# SLC22A23 (Solute carrier family 22 member 23) in Homo sapiens [A1A5C7]

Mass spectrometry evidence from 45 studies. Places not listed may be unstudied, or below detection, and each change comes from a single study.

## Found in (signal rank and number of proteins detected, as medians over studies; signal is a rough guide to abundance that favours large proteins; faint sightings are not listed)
- infected red blood cells (Plasmodium falciparum with Homo sapiens) | rank 1000 of 1900 (1 study)
- blood | rank 1600 of 3400 (1 study)
- frontal cortex | rank 2200 of 5500 (2 studies, 760 to 3600)
- prefrontal cortex | rank 2800 of 8500 (1 study)
- substantia nigra | rank 2400 of 5000 (2 studies, 1800 to 2900)
- iPSC-derived cortical neurons | rank 2400 of 4600 (1 study)
- temporal cortex | rank 2300 of 4300 (1 study)
- cerebral cortex | rank 2600 of 5500 (3 studies, 2400 to 3200)
- induced neurons | rank 3300 of 8000 (2 studies, 3100 to 3600)
- perirhinal cortex | rank 2700 of 4900 (1 study)
- hippocampus | rank 2800 of 5000 (2 studies, 2700 to 2900)
- CA1 region of hippocampus | rank 2900 of 5300 (1 study)
- entorhinal cortex | rank 2900 of 4800 (1 study)
- cerebral organoids | rank 3800 of 7800 (1 study)
- blood platelets | rank 2800 of 4100 (1 study)
- hippocampal graft (Homo sapiens with Mus musculus) | rank 4000 of 7600 (1 study)
- sperm | rank 3300 of 5000 (1 study)
- Hs 578T cells | rank 3700 of 5800 (1 study)
- cortical organoids | rank 4000 of 6100 (1 study)
- GSC456 glioblastoma stem cells | rank 4600 of 7000 (1 study)
- white matter | rank 4600 of 6900 (1 study)
- valve interstitial cells | rank 5000 of 7600 (1 study)
- HEK293 cells | rank 5100 of 7500 (1 study)
- iPSC-derived neural cells | rank 5500 of 8300 (1 study)
- MDA-MB-468 cells | rank 7100 of 11000 (1 study)

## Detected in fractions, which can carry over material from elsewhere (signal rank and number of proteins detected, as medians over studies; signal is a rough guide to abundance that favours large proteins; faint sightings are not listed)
- plasma cells, cell surface | rank 970 of 3500 (1 study)

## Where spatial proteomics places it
- plasma membrane | iNeurons

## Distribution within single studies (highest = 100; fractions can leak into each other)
- pleura cancer cell lines 100, biliary tract cancer cell lines 29, urinary tract cancer cells 21
- HCC1419 cells 100, T47D cells 54, MDA-MB-157 cells 47, BT-20 cells 29, down to SUM149PT cells 22
- ALL-PO cells 100, CCRF-SB cells 84, 697 cells 46, CCRF-CEM cells 44, down to P30-OHKUBO cells 8

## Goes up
- primary human brain astrocytes cultured from healthy cortical tissue | SARS-CoV-2 infection vs mock | 1.6-fold (n=3)
- primary human brain astrocytes cultured from healthy cortical tissue | HIV-1 and SARS-CoV-2 co-infection vs mock | 1.5-fold (n=3)
- 10-week cortical organoids differentiated from human induced pluripotent stem cells vs human induced pluripotent stem cells (UCLiOO017-A-1 line) | cortical organoids (IDMA medium) vs undifferentiated iPSCs | quantified only in IDMA organoid (n=3)
- 10-week cortical organoids differentiated from human induced pluripotent stem cells vs human induced pluripotent stem cells (UCLiOO017-A-1 line) | cortical organoids (BrainPhys medium) vs undifferentiated iPSCs | quantified only in BrainPhys organoid (n=3)
- human GSC456 glioblastoma stem cells | YRDC knockdown vs control knockdown, both in high threonine medium | 2.4-fold (n=4)
- human iPSC-derived cells carrying doxycycline-inducible NGN2, cultured feeder-free | day 7 of neuronal induction vs undifferentiated iPSCs | 1.7-fold (n=3)
- human iPSC-derived cells carrying doxycycline-inducible NGN2, cultured feeder-free | day 14 of neuronal induction vs undifferentiated iPSCs | 3.5-fold (n=3)
- human induced pluripotent stem cells differentiated into keratinocytes in culture | day 17 of differentiation vs day 0 | quantified only in Day 17 (n=5)
- human KOLF2.1J iPSCs differentiated into neurons in culture | day 7 of neuronal differentiation vs undifferentiated iPSCs | quantified only in day 7 (n=5)
- human KOLF2.1J iPSCs differentiated into neurons in culture | day 10 of neuronal differentiation vs undifferentiated iPSCs | quantified only in day 10 (n=5)
- human KOLF2.1J iPSCs differentiated into neurons in culture | day 14 of neuronal differentiation vs undifferentiated iPSCs | quantified only in day 14 (n=5)
- human KOLF2.1J iPSCs differentiated into neurons in culture | day 21 of neuronal differentiation vs undifferentiated iPSCs | quantified only in day 21 (n=5)
- human KOLF2.1J iPSCs differentiated into neurons in culture | day 28 of neuronal differentiation vs undifferentiated iPSCs | quantified only in day 28 (n=5)
- intact dorsal forebrain-enriched telencephalic organoids grown from human H9 embryonic stem cells | day 60 vs day 40 | 1.3-fold (n=3)

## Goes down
- patient-derived GNS166 glioma stem cells cultured as adherent neural stem cell cultures | 5 µM FRB56 vs untreated | 1.9-fold (n=4)
- early-stage non-small cell lung cancer tumours | large cell carcinoma vs adenocarcinoma | 1.3-fold (n=22)
- neurons differentiated from human pluripotent stem cells | fragile X syndrome vs control | 2.8-fold (n=4)
- human U251 glioblastoma cells under continuous temozolomide treatment | temozolomide for 10 days vs untreated | 1.6-fold (n=5)

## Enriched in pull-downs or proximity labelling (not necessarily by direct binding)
- cell surface of human 293T cells | biotinylated glycoproteins vs non-biotinylated background, parental cells | 280-fold (n=4)
- anti-FLAG pull-downs from human Huh7 cells expressing FLAG-tagged dengue virus envelope protein | wild-type envelope pull-down vs control pull-down | quantified only in Huh7 WT E (n=3)
- anti-FLAG pull-downs from human Huh7 cells expressing FLAG-tagged dengue virus envelope protein | E273T envelope pull-down vs control pull-down | quantified only in Huh7 E273T (n=3)

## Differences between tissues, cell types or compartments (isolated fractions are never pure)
- extracellular vesicles isolated by density gradient from postmortem brain tissue of individuals with Alzheimer's disease | density fraction 8 vs fraction 1 | 2.7-fold lower (n=5)
- cortical brain tissue of healthy adult humans | isolated cerebral vessels vs bulk cortical tissue | 2.1-fold lower (n=4)